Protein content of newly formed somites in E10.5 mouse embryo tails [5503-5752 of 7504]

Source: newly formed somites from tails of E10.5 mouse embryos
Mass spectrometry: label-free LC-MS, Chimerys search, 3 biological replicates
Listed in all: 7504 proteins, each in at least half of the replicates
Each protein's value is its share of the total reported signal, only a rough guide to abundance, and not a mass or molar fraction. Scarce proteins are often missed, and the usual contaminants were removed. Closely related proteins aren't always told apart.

| rank | gene | description | amount (ppm) | found in |
| --- | --- | --- | --- | --- |
| 5503 | Malsu1 | Mitochondrial assembly of ribosomal large subunit protein 1 | 4.4 | 3/3 |
| 5504 | Pex3 | Putative uncharacterized protein | 4.4 | 3/3 |
| 5505 | Gm14305 | Novel KRAB box and zinc finger, C2H2 type domain containing protein | 4.4 | 3/3 |
| 5506 | Mbd1 | Methyl-CpG-binding domain protein 1 | 4.4 | 3/3 |
| 5507 | Ttc14 | Tetratricopeptide repeat protein 14 | 4.4 | 3/3 |
| 5508 | Pgghg | Protein-glucosylgalactosylhydroxylysine glucosidase | 4.4 | 3/3 |
| 5509 | Zer1 | Protein zer-1 homolog | 4.4 | 3/3 |
| 5510 | Serinc1 | Axotomy induced glycoprotein 2 | 4.4 | 3/3 |
| 5511 | Anapc10 | Anaphase-promoting complex subunit 10 | 4.4 | 3/3 |
| 5512 | Med18 | Mediator of RNA polymerase II transcription subunit 18 | 4.4 | 3/3 |
| 5513 | Csad | Cysteine sulfinic acid decarboxylase | 4.4 | 3/3 |
| 5514 | Spock2 | Testican-2 | 4.4 | 3/3 |
| 5515 | B2m | Beta-2-microglobulin | 4.4 | 3/3 |
| 5516 | Lamc2 | Laminin subunit gamma-2 | 4.3 | 3/3 |
| 5517 | Pts | 6-pyruvoyl tetrahydrobiopterin synthase | 4.3 | 3/3 |
| 5518 | A0A0D5ZY64 | IgE L chain kappa | 4.3 | 3/3 |
| 5519 | Tmem168 | Transmembrane protein 168 | 4.3 | 3/3 |
| 5520 | Slc38a2 | Sodium-coupled neutral amino acid symporter 2 | 4.3 | 3/3 |
| 5521 | Tusc3 | Dolichyl-diphosphooligosaccharide--protein glycosyltransferase subunit TUSC3 | 4.3 | 3/3 |
| 5522 | Stam | Putative uncharacterized protein | 4.3 | 3/3 |
| 5523 | Gm20547 | Complement C2 | 4.3 | 3/3 |
| 5524 | Zhx2 | Zinc fingers and homeoboxes protein 2 | 4.3 | 3/3 |
| 5525 | Tbck | TBC domain-containing protein kinase-like protein | 4.3 | 3/3 |
| 5526 | Polr3k | DNA-directed RNA polymerase III subunit RPC10 | 4.3 | 3/3 |
| 5527 | Ift56 | Intraflagellar transport protein 56 | 4.3 | 3/3 |
| 5528 | Armcx4 | Armadillo repeat-containing, X-linked 4 | 4.3 | 3/3 |
| 5529 | Otud5 | OTU domain-containing protein 5 | 4.3 | 3/3 |
| 5530 | Ccdc186 | Coiled-coil domain-containing protein 186 | 4.3 | 3/3 |
| 5531 | Fli1 | Friend leukemia integration 1 transcription factor | 4.3 | 3/3 |
| 5532 | Stx16 | Syntaxin-16 | 4.3 | 3/3 |
| 5533 | Gigyf1 | GRB10-interacting GYF protein 1 | 4.3 | 3/3 |
| 5534 | Trp53i11 | Tumor protein p53-inducible protein 11 | 4.3 | 3/3 |
| 5535 | Mpg | DNA-3-methyladenine glycosylase | 4.3 | 3/3 |
| 5536 | Nol12 | Nucleolar protein 12 | 4.3 | 3/3 |
| 5537 | Fam20b | Glycosaminoglycan xylosylkinase | 4.3 | 3/3 |
| 5538 | Fam114a1 | Protein Noxp20 | 4.3 | 3/3 |
| 5539 | Slc6a6 | Transporter | 4.3 | 3/3 |
| 5540 | Myo19 | Unconventional myosin-XIX | 4.3 | 3/3 |
| 5541 | Meak7 | MTOR-associated protein MEAK7 | 4.3 | 3/3 |
| 5542 | Mbtd1 | MBT domain-containing protein 1 | 4.3 | 3/3 |
| 5543 | Fam83d | Protein FAM83D | 4.2 | 3/3 |
| 5544 | Coa3 | Cytochrome c oxidase assembly factor 3 homolog, mitochondrial | 4.2 | 3/3 |
| 5545 | Get1 | Guided entry of tail-anchored proteins factor 1 | 4.2 | 3/3 |
| 5546 | Hoxc13 | Homeobox protein Hox-C13 | 4.2 | 3/3 |
| 5547 | Tcf4 | Transcription factor 4 | 4.2 | 3/3 |
| 5548 | Trmt11 | tRNA (guanine(10)-N2)-methyltransferase homolog | 4.2 | 3/3 |
| 5549 | Cacul1 | CDK2-associated and cullin domain-containing protein 1 | 4.2 | 3/3 |
| 5550 | Crip1 | Cysteine-rich protein 1 | 4.2 | 3/3 |
| 5551 | Serpina1b | Alpha-1-antitrypsin 1-2 | 4.2 | 3/3 |
| 5552 | Sh3pxd2a | SH3 and PX domain-containing protein 2A | 4.2 | 3/3 |
| 5553 | Brpf3 | Bromodomain and PHD finger-containing protein 3 | 4.2 | 3/3 |
| 5554 | Gltp | Putative uncharacterized protein | 4.2 | 3/3 |
| 5555 | Frmd6 | FERM domain-containing protein 6 | 4.2 | 3/3 |
| 5556 | Serpinf1 | Pigment epithelium-derived factor | 4.2 | 3/3 |
| 5557 | Lsm11 | U7 snRNA-associated Sm-like protein LSm11 | 4.2 | 3/3 |
| 5558 | Wdr19 | WD repeat-containing protein 19 | 4.2 | 3/3 |
| 5559 | Arfrp1 | ADP-ribosylation factor-related protein 1 | 4.2 | 3/3 |
| 5560 | Fah | Fumarylacetoacetase | 4.2 | 3/3 |
| 5561 | Anapc13 | Anaphase-promoting complex subunit 13 | 4.2 | 3/3 |
| 5562 | Rimoc1 | RAB7A-interacting MON1-CCZ1 complex subunit 1 | 4.2 | 3/3 |
| 5563 | Pex39 | Peroxisomal biogenesis factor 39 | 4.2 | 3/3 |
| 5564 | Ino80b | INO80 complex subunit B | 4.2 | 3/3 |
| 5565 | 0610009B22Rik | MCG6979, isoform CRA_a | 4.1 | 3/3 |
| 5566 | Ifi30 | Gamma-interferon-inducible lysosomal thiol reductase | 4.1 | 3/3 |
| 5567 | Paat | ATPase PAAT | 4.1 | 3/3 |
| 5568 | Mpzl1 | Myelin protein zero-like protein 1 | 4.1 | 3/3 |
| 5569 | Mms22l | Protein MMS22-like | 4.1 | 3/3 |
| 5570 | Scamp2 | Secretory carrier-associated membrane protein 2 | 4.1 | 3/3 |
| 5571 | Polr3g | DNA-directed RNA polymerase III subunit RPC7 | 4.1 | 3/3 |
| 5572 | Slc44a1 | Choline transporter-like protein 1 | 4.1 | 3/3 |
| 5573 | Chmp1b | Charged multivesicular body protein 1b | 4.1 | 2/3 |
| 5574 | Lmo7 | LIM domain only 7 | 4.1 | 3/3 |
| 5575 | Fbxo10 | F-box only protein 10 | 4.1 | 3/3 |
| 5576 | Mns1 | Meiosis-specific nuclear structural protein 1 | 4.1 | 3/3 |
| 5577 | Cep164 | Centrosomal protein of 164 kDa | 4.1 | 3/3 |
| 5578 | Emc10 | ER membrane protein complex subunit 10 | 4.1 | 3/3 |
| 5579 | Fbxo11 | F-box only protein 11 | 4.1 | 3/3 |
| 5580 | Rasal2 | RAS protein activator-like 2 | 4.1 | 3/3 |
| 5581 | Arl8a | ADP-ribosylation factor-like protein 8A | 4.1 | 3/3 |
| 5582 | Pon2 | Serum paraoxonase/arylesterase 2 | 4.1 | 3/3 |
| 5583 | Rad51b | DNA repair protein RAD51 homolog 2 | 4.1 | 3/3 |
| 5584 | Tbp | TATA box binding protein, isoform CRA_a | 4.1 | 3/3 |
| 5585 | Coq5 | 2-methoxy-6-polyprenyl-1,4-benzoquinol methylase, mitochondrial | 4.1 | 3/3 |
| 5586 | Naa38 | N-alpha-acetyltransferase 38, NatC auxiliary subunit | 4.1 | 3/3 |
| 5587 | Ei24 | Etoposide induced 2.4 mRNA | 4.1 | 3/3 |
| 5588 | Fhl2 | Four and a half LIM domains 2, isoform CRA_a | 4.1 | 3/3 |
| 5589 | Traf6 | TNF receptor-associated factor 6 | 4.1 | 3/3 |
| 5590 | Ogfod1 | Prolyl 3-hydroxylase OGFOD1 | 4.1 | 3/3 |
| 5591 | Tigar | Fructose-2,6-bisphosphatase TIGAR | 4 | 3/3 |
| 5592 | Fut8 | Alpha-(1,6)-fucosyltransferase | 4 | 3/3 |
| 5593 | Eif1b | Eukaryotic translation initiation factor 1b | 4 | 3/3 |
| 5594 | Smcr8 | Guanine nucleotide exchange protein SMCR8 | 4 | 3/3 |
| 5595 | Wars2 | Tryptophan--tRNA ligase, mitochondrial | 4 | 3/3 |
| 5596 | Fahd2a | Oxaloacetate tautomerase Fahd2a, mitochondrial | 4 | 3/3 |
| 5597 | Mrpl30 | Large ribosomal subunit protein uL30m | 4 | 3/3 |
| 5598 | 5730455P16Rik | RIKEN cDNA 5730455P16 gene | 4 | 3/3 |
| 5599 | Rras | Ras-related protein R-Ras | 4 | 3/3 |
| 5600 | Nek4 | NIMA (Never in mitosis gene a)-related expressed kinase 4 | 4 | 3/3 |
| 5601 | Arhgdib | Rho GDP-dissociation inhibitor 2 | 4 | 3/3 |
| 5602 | Rab28 | Putative uncharacterized protein | 4 | 3/3 |
| 5603 | Sts | Steryl-sulfatase | 4 | 3/3 |
| 5604 | Parp12 | Putative uncharacterized protein | 4 | 3/3 |
| 5605 | Tbc1d10b | TBC1 domain family member 10B | 4 | 3/3 |
| 5606 | Dnttip1 | Deoxynucleotidyltransferase terminal-interacting protein 1 | 4 | 3/3 |
| 5607 | Banp | Protein BANP | 4 | 3/3 |
| 5608 | Mgst1 | Microsomal glutathione S-transferase 1 | 4 | 3/3 |
| 5609 | Mid1ip1 | Mid1-interacting protein 1 | 4 | 3/3 |
| 5610 | Dpm3 | Dolichol-phosphate mannosyltransferase subunit 3 | 4 | 3/3 |
| 5611 | Rapgef6 | Rap guanine nucleotide exchange factor (GEF) 6 | 4 | 3/3 |
| 5612 | Myo1e | Unconventional myosin-Ie | 4 | 3/3 |
| 5613 | Coq7 | 5-demethoxyubiquinone hydroxylase, mitochondrial | 4 | 3/3 |
| 5614 | Znf668 | Zinc finger protein 668 | 4 | 3/3 |
| 5615 | Rpusd3 | Mitochondrial mRNA pseudouridine synthase Rpusd3 | 4 | 3/3 |
| 5616 | Epc1 | Enhancer of polycomb homolog 1 | 4 | 3/3 |
| 5617 | Zfx | Zinc finger X-chromosomal protein | 4 | 3/3 |
| 5618 | Rnf216 | E3 ubiquitin-protein ligase RNF216 | 4 | 3/3 |
| 5619 | Rlig1 | RNA ligase 1 | 4 | 3/3 |
| 5620 | Zfc3h1 | Zinc finger, C3H1-type containing | 4 | 3/3 |
| 5621 | Plekha7 | Pleckstrin homology domain-containing family A member 7 | 4 | 3/3 |
| 5622 | Trim44 | Tripartite motif-containing protein 44 | 4 | 3/3 |
| 5623 | Usp40 | Ubiquitin carboxyl-terminal hydrolase 40 | 4 | 3/3 |
| 5624 | Dlk1 | Protein delta homolog 1 | 4 | 3/3 |
| 5625 | GRK6 | Protein-serine/threonine kinase | 4 | 3/3 |
| 5626 | Naga | Putative uncharacterized protein | 4 | 3/3 |
| 5627 | Gba1 | Lysosomal acid glucosylceramidase | 3.9 | 3/3 |
| 5628 | Jade1 | Protein Jade-1 | 3.9 | 3/3 |
| 5629 | Nsd3 | Histone-lysine N-methyltransferase | 3.9 | 3/3 |
| 5630 | Csnk1g1 | Casein kinase I isoform gamma-1 | 3.9 | 3/3 |
| 5631 | Wdr90 | WD repeat-containing protein 90 | 3.9 | 3/3 |
| 5632 | Vav2 | Guanine nucleotide exchange factor VAV2 | 3.9 | 3/3 |
| 5633 | Dock5 | Dedicator of cytokinesis protein 5 | 3.9 | 3/3 |
| 5634 | gag | Gag protein | 3.9 | 3/3 |
| 5635 | Rreb1 | Ras-responsive element-binding protein 1 | 3.9 | 3/3 |
| 5636 | Natd1 | Protein NATD1 | 3.9 | 3/3 |
| 5637 | Ammecr1 | Nuclear protein AMMECR1 | 3.9 | 3/3 |
| 5638 | Polr1h | DNA-directed RNA polymerase I subunit RPA12 | 3.9 | 3/3 |
| 5639 | Cnot8 | CCR4-NOT transcription complex subunit 8 | 3.9 | 3/3 |
| 5640 | Ctdnep1 | CTD nuclear envelope phosphatase 1 | 3.9 | 3/3 |
| 5641 | Lin54 | Protein lin-54 homolog | 3.9 | 3/3 |
| 5642 | Sike1 | Suppressor of IKBKE 1 | 3.9 | 3/3 |
| 5643 | Q91WD4 | UPF0415 protein C7orf25 homolog | 3.9 | 3/3 |
| 5644 | Rpp14 | Ribonuclease P protein subunit p14 | 3.9 | 3/3 |
| 5645 | Pik3ca | Phosphatidylinositol 4,5-bisphosphate 3-kinase catalytic subunit alpha isoform | 3.9 | 3/3 |
| 5646 | Ube3d | E3 ubiquitin-protein ligase E3D | 3.9 | 3/3 |
| 5647 | Slc43a1 | Large neutral amino acids transporter small subunit 3 | 3.9 | 3/3 |
| 5648 | Jak1 | Tyrosine-protein kinase | 3.9 | 3/3 |
| 5649 | Ccm2 | Cerebral cavernous malformations protein 2 homolog | 3.9 | 3/3 |
| 5650 | Zdbf2 | DBF4-type zinc finger-containing protein 2 homolog | 3.9 | 3/3 |
| 5651 | Smtnl2 | Smoothelin-like protein 2 | 3.9 | 3/3 |
| 5652 | Slc5a3 | Sodium/myo-inositol cotransporter | 3.8 | 3/3 |
| 5653 | Anxa1 | Annexin | 3.8 | 3/3 |
| 5654 | Rce1 | CAAX prenyl protease 2 | 3.8 | 3/3 |
| 5655 | Man1c1 | alpha-1,2-Mannosidase | 3.8 | 3/3 |
| 5656 | Epc2 | Enhancer of polycomb homolog 2 | 3.8 | 3/3 |
| 5657 | Taok2 | Serine/threonine-protein kinase TAO2 | 3.8 | 3/3 |
| 5658 | Grip1 | Glutamate receptor-interacting protein 1 | 3.8 | 3/3 |
| 5659 | Icam2 | Intercellular adhesion molecule 2 | 3.8 | 3/3 |
| 5660 | Ophn1 | Putative uncharacterized protein | 3.8 | 3/3 |
| 5661 | Gli3 | GLI-Kruppel family member GLI3 | 3.8 | 3/3 |
| 5662 | Jmjd7 | Bifunctional peptidase and (3S)-lysyl hydroxylase Jmjd7 | 3.8 | 3/3 |
| 5663 | Gorasp1 | Putative uncharacterized protein | 3.8 | 3/3 |
| 5664 | Q8K039 | Uncharacterized protein KIAA1143 homolog | 3.8 | 3/3 |
| 5665 | She | SH2 domain-containing adapter protein E | 3.8 | 3/3 |
| 5666 | Lpin2 | Phosphatidate phosphatase LPIN2 | 3.8 | 3/3 |
| 5667 | Gpatch1 | G patch domain-containing protein 1 | 3.8 | 3/3 |
| 5668 | Camsap3 | Calmodulin-regulated spectrin-associated protein 3 | 3.8 | 3/3 |
| 5669 | Fars2 | Phenylalanine--tRNA ligase, mitochondrial | 3.8 | 3/3 |
| 5670 | Pcbp3 | Poly(rC)-binding protein 3 | 3.8 | 3/3 |
| 5671 | Zic2 | Zinc finger protein ZIC 2 | 3.8 | 3/3 |
| 5672 | Kdm6b | Lysine-specific demethylase 6B | 3.8 | 3/3 |
| 5673 | Yrdc | Threonylcarbamoyl-AMP synthase | 3.8 | 3/3 |
| 5674 | Eif2ak2 | Interferon-induced, double-stranded RNA-activated protein kinase | 3.8 | 3/3 |
| 5675 | Abcb6 | ATP-binding cassette sub-family B member 6 | 3.8 | 3/3 |
| 5676 | Ift81 | Intraflagellar transport protein 81 homolog | 3.8 | 3/3 |
| 5677 | Arl6ip4 | ADP-ribosylation factor-like protein 6-interacting protein 4 | 3.8 | 3/3 |
| 5678 | Hexa | Beta-hexosaminidase subunit alpha | 3.8 | 3/3 |
| 5679 | Zfhx3 | Zinc finger homeobox protein 3 | 3.8 | 3/3 |
| 5680 | Sipa1l3 | Signal-induced proliferation-associated 1-like protein 3 | 3.8 | 3/3 |
| 5681 | B4galt1 | Beta-1,4-galactosyltransferase 1 | 3.8 | 3/3 |
| 5682 | Brca1 | Breast cancer type 1 susceptibility protein homolog | 3.7 | 3/3 |
| 5683 | Hoxd11 | Homeo box D11 | 3.7 | 3/3 |
| 5684 | Ube2q2 | Ubiquitin-conjugating enzyme E2 Q2 | 3.7 | 3/3 |
| 5685 | Pgpep1 | Pyroglutamyl-peptidase 1 | 3.7 | 3/3 |
| 5686 | AK157302 | CDNA sequence AK157302 | 3.7 | 3/3 |
| 5687 | Chrac1 | Chromatin accessibility complex protein 1 | 3.7 | 3/3 |
| 5688 | 5031439G07Rik | RIKEN cDNA 5031439G07 gene | 3.7 | 3/3 |
| 5689 | Clcc1 | Chloride channel CLIC-like 1, isoform CRA_a | 3.7 | 3/3 |
| 5690 | Pwwp2a | PWWP domain-containing protein 2A | 3.7 | 3/3 |
| 5691 | Prr14 | Proline-rich protein 14 | 3.7 | 3/3 |
| 5692 | Retreg3 | Reticulophagy regulator 3 | 3.7 | 3/3 |
| 5693 | Ulk1 | Putative uncharacterized protein | 3.7 | 3/3 |
| 5694 | Nsun4 | 5-cytosine rRNA methyltransferase NSUN4 | 3.7 | 3/3 |
| 5695 | Trappc9 | Trafficking protein particle complex subunit 9 | 3.7 | 3/3 |
| 5696 | Meis2 | Homeobox protein Meis2 | 3.7 | 3/3 |
| 5697 | Atp2b2 | Calcium-transporting ATPase | 3.7 | 3/3 |
| 5698 | Med11 | Mediator of RNA polymerase II transcription subunit 11 | 3.7 | 3/3 |
| 5699 | Cdk16 | PCTAIRE-motif protein kinase 1 | 3.7 | 3/3 |
| 5700 | Arl6ip6 | ADP-ribosylation factor-like 6 interacting protein 6 | 3.7 | 3/3 |
| 5701 | Bcl2l11 | Bcl-2-like protein 11 | 3.7 | 3/3 |
| 5702 | Col5a1 | Collagen, type V, alpha 1 | 3.7 | 3/3 |
| 5703 | Cmtr2 | Cap-specific mRNA (nucleoside-2'-O-)-methyltransferase 2 | 3.7 | 3/3 |
| 5704 | Tiam1 | T-cell lymphoma invasion and metastasis 1 | 3.7 | 3/3 |
| 5705 | Top3a | DNA topoisomerase | 3.7 | 3/3 |
| 5706 | Cmc1 | Putative uncharacterized protein | 3.7 | 3/3 |
| 5707 | Fundc1 | FUN14 domain-containing protein 1 | 3.7 | 3/3 |
| 5708 | Tle5 | TLE family member 5 | 3.7 | 3/3 |
| 5709 | Shroom4 | Protein Shroom4 | 3.6 | 3/3 |
| 5710 | Tubgcp5 | Gamma-tubulin complex component 5 | 3.6 | 3/3 |
| 5711 | Pip4k2a | Phosphatidylinositol-4-phosphate 5-kinase, type II, alpha | 3.6 | 3/3 |
| 5712 | Oxnad1 | Oxidoreductase NAD-binding domain-containing protein 1 | 3.6 | 3/3 |
| 5713 | Aftph | Aftiphilin | 3.6 | 3/3 |
| 5714 | Ska2 | SKA complex subunit 2 | 3.6 | 3/3 |
| 5715 | B3galnt2 | UDP-GalNAc:beta-1,3-N-acetylgalactosaminyltransferase 2 | 3.6 | 3/3 |
| 5716 | Sass6 | Spindle assembly abnormal protein 6 homolog | 3.6 | 3/3 |
| 5717 | Commd6 | COMM domain-containing protein 6 | 3.6 | 3/3 |
| 5718 | Ttc13 | Tetratricopeptide repeat domain 13 | 3.6 | 3/3 |
| 5719 | Brd9 | Bromodomain-containing protein 9 | 3.6 | 3/3 |
| 5720 | Ninl | Ninein-like protein | 3.6 | 3/3 |
| 5721 | Galt | Galactose-1-phosphate uridylyltransferase | 3.6 | 3/3 |
| 5722 | Pla2g15 | Lysosomal phospholipase A and acyltransferase | 3.6 | 3/3 |
| 5723 | Coq4 | Ubiquinone biosynthesis protein COQ4 homolog, mitochondrial | 3.6 | 3/3 |
| 5724 | Mtmr14 | Phosphatidylinositol-3,5-bisphosphate 3-phosphatase MTMR14 | 3.6 | 3/3 |
| 5725 | Fgfr2 | Fibroblast growth factor receptor | 3.6 | 3/3 |
| 5726 | Clybl | Citramalyl-CoA lyase, mitochondrial | 3.6 | 3/3 |
| 5727 | Ebp | 3-beta-hydroxysteroid-Delta(8),Delta(7)-isomerase | 3.6 | 3/3 |
| 5728 | Mgst3 | Glutathione S-transferase 3, mitochondrial | 3.6 | 3/3 |
| 5729 | App | Amyloid-beta precursor protein | 3.6 | 3/3 |
| 5730 | Anapc11 | Anaphase-promoting complex subunit 11 | 3.6 | 3/3 |
| 5731 | Shq1 | Protein SHQ1 homolog | 3.6 | 3/3 |
| 5732 | Yaf2 | YY1-associated factor 2 | 3.6 | 3/3 |
| 5733 | Galc | Galactocerebrosidase | 3.6 | 3/3 |
| 5734 | Zbtb16 | Zinc finger and BTB domain containing 16 | 3.6 | 3/3 |
| 5735 | Rtl8b | CAAX box 1 homolog A (Human) | 3.5 | 3/3 |
| 5736 | Cep250 | Centrosome-associated protein CEP250 | 3.5 | 3/3 |
| 5737 | Ctnnbip1 | Beta-catenin-interacting protein 1 | 3.5 | 3/3 |
| 5738 | Tent2 | Poly(A) RNA polymerase GLD2 | 3.5 | 3/3 |
| 5739 | Rcsd1 | CapZ-interacting protein | 3.5 | 3/3 |
| 5740 | Twist1 | Twist-related protein 1 | 3.5 | 3/3 |
| 5741 | Cluap1 | Clusterin-associated protein 1 | 3.5 | 3/3 |
| 5742 | Abcb8 | Mitochondrial potassium channel ATP-binding subunit | 3.5 | 3/3 |
| 5743 | Rnase4 | Rnase4 protein | 3.5 | 3/3 |
| 5744 | Sec14l2 | SEC14-like protein 2 | 3.5 | 3/3 |
| 5745 | Nfrkb | Nuclear factor related to kappa-B-binding protein | 3.5 | 3/3 |
| 5746 | Fign | Fidgetin | 3.5 | 3/3 |
| 5747 | Kctd5 | MKIAA4250 protein | 3.5 | 3/3 |
| 5748 | Wdr41 | WD repeat-containing protein 41 | 3.5 | 3/3 |
| 5749 | Wdr59 | WD repeat-containing protein 59 | 3.5 | 3/3 |
| 5750 | Fam172a | 1110033M05Rik protein | 3.5 | 3/3 |
| 5751 | A0A0A0U6W1 | Envelope protein | 3.5 | 3/3 |
| 5752 | HC | MAb 110 heavy chain | 3.5 | 3/3 |